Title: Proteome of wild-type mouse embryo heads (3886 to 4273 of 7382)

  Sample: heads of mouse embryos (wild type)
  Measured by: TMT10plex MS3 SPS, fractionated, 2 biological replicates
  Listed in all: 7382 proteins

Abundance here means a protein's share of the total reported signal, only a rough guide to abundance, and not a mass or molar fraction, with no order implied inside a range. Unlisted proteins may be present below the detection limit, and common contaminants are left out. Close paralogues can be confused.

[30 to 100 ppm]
Gene	Description
Aar2	Protein AAR2 homolog
Aasdhppt	L-aminoadipate-semialdehyde dehydrogenase-phosphopantetheinyl transferase
Abhd6	Monoacylglycerol lipase ABHD6
Acsl5	Long-chain-fatty-acid--CoA ligase 5
Adat1	tRNA-specific adenosine deaminase 1
Adgrg1	Adhesion G-protein coupled receptor G1
Aebp1	Adipocyte enhancer-binding protein 1
Aff4	AF4/FMR2 family member 4
Ak4	Adenylate kinase 4, mitochondrial
Akr1b8	Aldose reductase-related protein 2
Aldoc	Fructose-bisphosphate aldolase C
Alg5	Dolichyl-phosphate beta-glucosyltransferase
Amer2	APC membrane recruitment protein 2
Amz2	Archaemetzincin-2
Ankrd49	Ankyrin repeat domain-containing protein 49
Anxa4	Annexin A4
Ap3s1	AP-3 complex subunit sigma-1
Ap3s2	AP-3 complex subunit sigma-2
Ap5z1	AP-5 complex subunit zeta-1
Arg1	Arginase-1
Arih2	E3 ubiquitin-protein ligase ARIH2
Armc1	Armadillo repeat-containing protein 1
Arsb	Arylsulfatase B
Asb3	Ankyrin repeat and SOCS box protein 3
Atp1b1	Sodium/potassium-transporting ATPase subunit beta-1
Atp6ap1	V-type proton ATPase subunit S1
Atp6ap2	Renin receptor
Atrn	Attractin
Auh	Methylglutaconyl-CoA hydratase, mitochondrial
Bach1	Transcription regulator protein BACH1
Bckdha	2-oxoisovalerate dehydrogenase subunit alpha, mitochondrial
Bckdhb	2-oxoisovalerate dehydrogenase subunit beta, mitochondrial
Bcl9l	B-cell CLL/lymphoma 9-like protein
Bloc1s1	Biogenesis of lysosome-related organelles complex 1 subunit 1
Brd2	Bromodomain-containing protein 2
Brk1	Protein BRICK1
Cachd1	VWFA and cache domain-containing protein 1
Calb2	Calretinin
Camkk1	Calcium/calmodulin-dependent protein kinase kinase 1
Camsap3	Calmodulin-regulated spectrin-associated protein 3
Casp2	Caspase-2
Cbr4	3-oxoacyl-[acyl-carrier-protein] reductase
Cbx8	Chromobox protein homolog 8
Ccdc50	Coiled-coil domain-containing protein 50
Ccdc97	Coiled-coil domain-containing protein 97
Ccna2	Cyclin-A2
Ccnb1	G2/mitotic-specific cyclin-B1
Cd151	CD151 antigen
Cdc26	Anaphase-promoting complex subunit CDC26
Cdipt	CDP-diacylglycerol--inositol 3-phosphatidyltransferase
Cdk17	Cyclin-dependent kinase 17
Cdr2l	Cerebellar degeneration-related protein 2-like
Cept1	Choline/ethanolaminephosphotransferase 1
Cers2	Ceramide synthase 2
Cetn3	Centrin-3
Cfap418	Cilia- and flagella-associated protein 418
Chchd2	Coiled-coil-helix-coiled-coil-helix domain-containing protein 2
Chchd6	MICOS complex subunit Mic25
Chd1	Chromodomain-helicase-DNA-binding protein 1
Chkb	Choline/ethanolamine kinase
Chmp5	Charged multivesicular body protein 5
Chtf18	Chromosome transmission fidelity protein 18 homolog
Cks2	Cyclin-dependent kinases regulatory subunit 2
Cnnm3	Metal transporter CNNM3
Cnrip1	CB1 cannabinoid receptor-interacting protein 1
Col5a2	Collagen alpha-2(V) chain
Commd10	COMM domain-containing protein 10
Commd3	COMM domain-containing protein 3
Cops7b	COP9 signalosome complex subunit 7b
Copz1	Coatomer subunit zeta-1
Cox6b1	Cytochrome c oxidase subunit 6B1
Cpox	Oxygen-dependent coproporphyrinogen-III oxidase, mitochondrial
Crlf3	Cytokine receptor-like factor 3
Cstf2t	Cleavage stimulation factor subunit 2 tau variant
Ctdsp1	Carboxy-terminal domain RNA polymerase II polypeptide A small phosphatase 1
Cyb5b	Cytochrome b5 type B
Cybc1	Cytochrome b-245 chaperone 1
Ddt	D-dopachrome decarboxylase
Ddx52	Probable ATP-dependent RNA helicase DDX52
Dennd5a	DENN domain-containing protein 5A
Dennd6a	Protein DENND6A
Dhx32	Putative pre-mRNA-splicing factor ATP-dependent RNA helicase DHX32
Dipk2a	Divergent protein kinase domain 2A
Dlg5	Disks large homolog 5
Dnajb5	DnaJ homolog subfamily B member 5
Dnajc19	Mitochondrial import inner membrane translocase subunit TIM14
Dock5	Dedicator of cytokinesis protein 5
Dock9	Dedicator of cytokinesis protein 9
Dop1b	Protein DOP1B
Dr1	Protein Dr1
Dvl2	Segment polarity protein dishevelled homolog DVL-2
Dvl3	Segment polarity protein dishevelled homolog DVL-3
E2f4	Transcription factor E2F4
Ears2	Nondiscriminating glutamyl-tRNA synthetase EARS2, mitochondrial
Eef1a2	Elongation factor 1-alpha 2
Eef1akmt2	EEF1A lysine methyltransferase 2
Eloc	Elongin-C
Elp6	Elongator complex protein 6
Emc2	ER membrane protein complex subunit 2
Emc4	ER membrane protein complex subunit 4
Epcam	Epithelial cell adhesion molecule
Epha5	Ephrin type-A receptor 5
Epn2	Epsin-2
Ercc5	DNA excision repair protein ERCC-5
Ergic1	Endoplasmic reticulum-Golgi intermediate compartment protein 1
Erlin1	Erlin-1
Faap100	Fanconi anemia core complex-associated protein 100
Fads1	Acyl-CoA (8-3)-desaturase
Fam76b	Protein FAM76B
Fat3	Protocadherin Fat 3
Fblim1	Filamin-binding LIM protein 1
Fbxo21	F-box only protein 21
Fbxo38	F-box only protein 38
Fkbp11	Peptidyl-prolyl cis-trans isomerase FKBP11
Fkbpl	FK506-binding protein-like
Fut11	GDP-fucose protein O-fucosyltransferase 4
Galk2	N-acetylgalactosamine kinase
Galm	Galactose mutarotase
Galnt16	Polypeptide N-acetylgalactosaminyltransferase 16
Galnt7	N-acetylgalactosaminyltransferase 7
Gamt	Guanidinoacetate N-methyltransferase
Gar1	H/ACA ribonucleoprotein complex subunit 1
Gatm	Glycine amidinotransferase, mitochondrial
Gcc1	GRIP and coiled-coil domain-containing protein 1
Gclm	Glutamate--cysteine ligase regulatory subunit
Ggps1	Geranylgeranyl pyrophosphate synthase
Git2	ARF GTPase-activating protein GIT2
Gle1	mRNA export factor GLE1
Gnat3	Guanine nucleotide-binding protein G(t) subunit alpha-3
Gng5	Guanine nucleotide-binding protein G(I)/G(S)/G(O) subunit gamma-5
Gon4l	GON-4-like protein
Gpalpp1	GPALPP motifs-containing protein 1
Gpatch4	G patch domain-containing protein 4
Gpcpd1	Glycerophosphocholine phosphodiesterase GPCPD1
Gpn1	GPN-loop GTPase 1
Gpr107	Protein GPR107
Gpt2	Alanine aminotransferase 2
Gse1	Genetic suppressor element 1
Gstcd	Glutathione S-transferase C-terminal domain-containing protein
Gstz1	Maleylacetoacetate isomerase
Gtf2a2	Transcription initiation factor IIA subunit 2
H1-0	Histone H1.0
Hapln1	Hyaluronan and proteoglycan link protein 1
Haus4	HAUS augmin-like complex subunit 4
Hbb-b2	Hemoglobin subunit beta-2
Hdac5	Histone deacetylase 5
Hdac8	Histone deacetylase 8
Hectd3	E3 ubiquitin-protein ligase HECTD3
Helb	DNA helicase B
Heph	Hephaestin
Hmg20b	SWI/SNF-related matrix-associated actin-dependent regulator of chromatin subfamily E member 1-related
Hmgn1	Non-histone chromosomal protein HMG-14
Hps5	BLOC-2 complex member HPS5
Hsd11b2	11-beta-hydroxysteroid dehydrogenase type 2
Hspa2	Heat shock-related 70 kDa protein 2
Hypk	Huntingtin-interacting protein K
Iap	IgE-binding protein
Ice2	Little elongation complex subunit 2
Ift57	Intraflagellar transport protein 57 homolog
Ift88	Intraflagellar transport protein 88 homolog
Igkc	Immunoglobulin kappa constant
Impdh1	Inosine-5'-monophosphate dehydrogenase 1
Itfg1	T-cell immunomodulatory protein
Itpr1	Inositol 1,4,5-trisphosphate-gated calcium channel ITPR1
Jak1	Tyrosine-protein kinase JAK1
Katna1	Katanin p60 ATPase-containing subunit A1
Katnal1	Katanin p60 ATPase-containing subunit A-like 1
Kctd15	BTB/POZ domain-containing protein KCTD15
Khdrbs3	KH domain-containing, RNA-binding, signal transduction-associated protein 3
Kif7	Kinesin-like protein KIF7
Klhdc2	Kelch domain-containing protein 2
Klhl25	Kelch-like protein 25
Knstrn	Small kinetochore-associated protein
Lamb2	Laminin subunit beta-2
Lemd2	LEM domain-containing protein 2
Lemd3	Inner nuclear membrane protein Man1
Limd1	LIM domain-containing protein 1
Lmcd1	LIM and cysteine-rich domains protein 1
Lmf2	Lipase maturation factor 2
Lrsam1	E3 ubiquitin-protein ligase LRSAM1
LRWD1	Leucine-rich repeat and WD repeat-containing protein 1
Madd	MAP kinase-activating death domain protein
Mapk7	Mitogen-activated protein kinase 7
Mapk8	Mitogen-activated protein kinase 8
Mavs	Mitochondrial antiviral-signaling protein
Mbnl2	Muscleblind-like protein 2
Mcat	Malonyl-CoA-acyl carrier protein transacylase, mitochondrial
Mcfd2	Multiple coagulation factor deficiency protein 2 homolog
Mcrip1	Mapk-regulated corepressor-interacting protein 1
Mcts2	Malignant T-cell-amplified sequence 2
Med25	Mediator of RNA polymerase II transcription subunit 25
Mettl1	tRNA (guanine-N(7)-)-methyltransferase
Mfsd10	Major facilitator superfamily domain-containing protein 10
Micu2	Calcium uptake protein 2, mitochondrial
Minpp1	Multiple inositol polyphosphate phosphatase 1
Mkrn2	E3 ubiquitin-protein ligase makorin-2
Mllt11	Protein AF1q
Mlst8	Target of rapamycin complex subunit LST8
Mmrn2	Multimerin-2
Mnat1	CDK-activating kinase assembly factor MAT1
Morf4l2	Mortality factor 4-like protein 2
Mpp2	MAGUK p55 subfamily member 2
Mrpl41	Large ribosomal subunit protein mL41
Mrpl46	Large ribosomal subunit protein mL46
Msra	Mitochondrial peptide methionine sulfoxide reductase
Mtcl1	Microtubule cross-linking factor 1
Mthfr	Methylenetetrahydrofolate reductase (NADPH)
Mtmr6	Phosphatidylinositol-3,5-bisphosphate 3-phosphatase MTMR6
Mvb12b	Multivesicular body subunit 12B
Mvp	Major vault protein
Myh11	Myosin-11
Myo9a	Unconventional myosin-IXa
Nadk2	NAD kinase 2, mitochondrial
Naga	Alpha-N-acetylgalactosaminidase
Nanp	N-acylneuraminate-9-phosphatase
Nav3	Neuron navigator 3
Nck2	Cytoplasmic protein NCK2
Ncoa3	Nuclear receptor coactivator 3
Ncstn	Nicastrin
Ndrg1	Protein NDRG1
Ndufab1	Acyl carrier protein, mitochondrial
Ndufb5	NADH dehydrogenase [ubiquinone] 1 beta subcomplex subunit 5, mitochondrial
Ndufb7	NADH dehydrogenase [ubiquinone] 1 beta subcomplex subunit 7
Nedd8	Ubiquitin-like protein NEDD8
Nek1	Serine/threonine-protein kinase Nek1
Nfkb1	Nuclear factor NF-kappa-B p105 subunit
Nherf2	Na(+)/H(+) exchange regulatory cofactor NHE-RF2
Nip7	60S ribosome subunit biogenesis protein NIP7 homolog
Nom1	Nucleolar MIF4G domain-containing protein 1
Nptn	Neuroplastin
Nqo1	NAD(P)H dehydrogenase [quinone] 1
Nrbf2	Nuclear receptor-binding factor 2
Nrbp2	Nuclear receptor-binding protein 2
Nrk	Nik-related protein kinase
Nubp1	Cytosolic Fe-S cluster assembly factor NUBP1
Nubpl	Iron-sulfur cluster transfer protein NUBPL
Nudt5	ADP-sugar pyrophosphatase
Oard1	ADP-ribose glycohydrolase OARD1
Ociad2	OCIA domain-containing protein 2
Oscp1	Protein OSCP1
P3h3	Prolyl 3-hydroxylase 3
P3h4	Endoplasmic reticulum protein SC65
Pabir1	P2R1A-PPP2R2A-interacting phosphatase regulator 1
Panx1	Pannexin-1
Parm1	Prostate androgen-regulated mucin-like protein 1 homolog
Patl1	Protein PAT1 homolog 1
Pbx2	Pre-B-cell leukemia transcription factor 2
Pcbp3	Poly(rC)-binding protein 3
Pcgf2	Polycomb group RING finger protein 2
Pcyt1a	Choline-phosphate cytidylyltransferase A
Pdcd10	Programmed cell death protein 10
Pdpk1	3-phosphoinositide-dependent protein kinase 1
Pdzrn3	E3 ubiquitin-protein ligase PDZRN3
Pknox2	Homeobox protein PKNOX2
Plcl1	Inactive phospholipase C-like protein 1
Plekha7	Pleckstrin homology domain-containing family A member 7
Plekho2	Pleckstrin homology domain-containing family O member 2
Pltp	Phospholipid transfer protein
Plxna4	Plexin-A4
Pmf1	Polyamine-modulated factor 1
Pno1	RNA-binding protein PNO1
Polr1b	DNA-directed RNA polymerase I subunit RPA2
Polr1e	DNA-directed RNA polymerase I subunit RPA49
Polr2d	DNA-directed RNA polymerase II subunit RPB4
Ppfia2	Liprin-alpha-2
Ppp1r14b	Protein phosphatase 1 regulatory subunit 14B
Prkca	Protein kinase C alpha type
Prkd3	Serine/threonine-protein kinase D3
Prxl2b	Prostamide/prostaglandin F synthase
Pwp1	Periodic tryptophan protein 1 homolog
Pxk	PX domain-containing protein kinase-like protein
Pycard	Apoptosis-associated speck-like protein containing a CARD
Q3U6N9	UPF0488 protein C8orf33 homolog
Q80X32	UPF0461 protein C5orf24 homolog
Q9CYI0	Protein Njmu-R1
Rab11a	Ras-related protein Rab-11A
Rab2b	Ras-related protein Rab-2B
Rasip1	Ras-interacting protein 1
Rbm7	RNA-binding protein 7
Rere	Arginine-glutamic acid dipeptide repeats protein
Rhob	Rho-related GTP-binding protein RhoB
Rilpl1	RILP-like protein 1
Rint1	RAD50-interacting protein 1
Rnaseh2c	Ribonuclease H2 subunit C
Rnasel	2-5A-dependent ribonuclease
Rnd3	Rho-related GTP-binding protein RhoE
Rnf114	E3 ubiquitin-protein ligase RNF114
Rnf123	E3 ubiquitin-protein ligase RNF123
Rnf213	E3 ubiquitin-protein ligase RNF213
Rnf25	E3 ubiquitin-protein ligase RNF25
Rps6kb1	Ribosomal protein S6 kinase beta-1
Rragc	Ras-related GTP-binding protein C
Rreb1	Ras-responsive element-binding protein 1
Rsrc1	Serine/Arginine-related protein 53
Scaf1	Splicing factor, arginine/serine-rich 19
Scamp3	Secretory carrier-associated membrane protein 3
Scyl3	Protein-associating with the carboxyl-terminal domain of ezrin
Selenow	Selenoprotein W
Septin8	Septin-8
Serpind1	Heparin cofactor 2
Serpini1	Neuroserpin
Shc1	SHC-transforming protein 1
Shtn1	Shootin-1
Skp2	S-phase kinase-associated protein 2
Slc25a10	Mitochondrial dicarboxylate carrier
Slc27a3	Long-chain fatty acid transport protein 3
Slc44a2	Choline transporter-like protein 2
Slirp	SRA stem-loop-interacting RNA-binding protein, mitochondrial
Slit2	Slit homolog 2 protein
Smpd3	Sphingomyelin phosphodiesterase 3
Snrpc	U1 small nuclear ribonucleoprotein C
Sorcs2	VPS10 domain-containing receptor SorCS2
Sox3	Transcription factor SOX-3
Sparcl1	SPARC-like protein 1
Spice1	Spindle and centriole-associated protein 1
Sptlc2	Serine palmitoyltransferase 2
Sqle	Squalene monooxygenase
Srfbp1	Serum response factor-binding protein 1
Ssna1	Microtubule nucleation factor SSNA1
Stab1	Stabilin-1
Stk10	Serine/threonine-protein kinase 10
Stx17	Syntaxin-17
Stx18	Syntaxin-18
Sulf1	Extracellular sulfatase Sulf-1
Surf4	Surfeit locus protein 4
Sv2a	Synaptic vesicle glycoprotein 2A
Syf2	Pre-mRNA-splicing factor SYF2
Syp	Synaptophysin
Taf11	Transcription initiation factor TFIID subunit 11
Tanc1	Protein TANC1
Tax1bp3	Tax1-binding protein 3
Tbc1d10b	TBC1 domain family member 10B
Tbc1d2b	TBC1 domain family member 2B
Tbc1d5	TBC1 domain family member 5
Tbc1d8b	TBC1 domain family member 8B
Tbce	Tubulin-specific chaperone E
Tbcel	Tubulin-specific chaperone cofactor E-like protein
Tceal1	Transcription elongation factor A protein-like 1
Thbd	Thrombomodulin
Thbs4	Thrombospondin-4
Thoc3	THO complex subunit 3
Thoc7	THO complex subunit 7 homolog
Thyn1	Thymocyte nuclear protein 1
Tigar	Fructose-2,6-bisphosphatase TIGAR
Timm17b	Mitochondrial import inner membrane translocase subunit Tim17-B
Timm23	Mitochondrial import inner membrane translocase subunit Tim23
Tmem132c	Transmembrane protein 132C
Tmem33	Transmembrane protein 33
Tnrc6c	Trinucleotide repeat-containing gene 6C protein
Tor1aip2	Torsin-1A-interacting protein 2
Tox4	TOX high mobility group box family member 4
Tpst1	Protein-tyrosine sulfotransferase 1
Trappc2	Trafficking protein particle complex subunit 2
Trappc6b	Trafficking protein particle complex subunit 6B
Trim67	Tripartite motif-containing protein 67
Trmt10c	tRNA methyltransferase 10 homolog C
Ttc4	Tetratricopeptide repeat protein 4
Ttc9c	Tetratricopeptide repeat protein 9C
Ttl	Tubulin--tyrosine ligase
Tubb1	Tubulin beta-1 chain
Txlng	Gamma-taxilin
Tyw3	tRNA wybutosine-synthesizing protein 3 homolog
Ube2d3	Ubiquitin-conjugating enzyme E2 D3
Ube2s	Ubiquitin-conjugating enzyme E2 S
Ubxn6	UBX domain-containing protein 6
Ufsp2	Ufm1-specific protease 2
Unk	RING finger protein unkempt homolog
Usf1	Upstream stimulatory factor 1
Usp22	Ubiquitin carboxyl-terminal hydrolase 22
Usp25	Ubiquitin carboxyl-terminal hydrolase 25
Vasn	Vasorin
Vav2	Guanine nucleotide exchange factor VAV2
Vezt	Vezatin
Vipas39	Spermatogenesis-defective protein 39 homolog
Vps52	Vacuolar protein sorting-associated protein 52 homolog
Washc3	WASH complex subunit 3
Wdr74	WD repeat-containing protein 74
Zfand6	AN1-type zinc finger protein 6
Zfp2	Zinc finger protein ZFP2
Zfp57	Zinc finger protein 57
Zfp62	Zinc finger protein 62
Zfyve1	Zinc finger FYVE domain-containing protein 1
Zfyve16	Zinc finger FYVE domain-containing protein 16
Zgpat	Zinc finger CCCH-type with G patch domain-containing protein
Zhx2	Zinc fingers and homeoboxes protein 2
Znf143	Zinc finger protein 143
Znf281	Zinc finger protein 281
Znf592	Zinc finger protein 592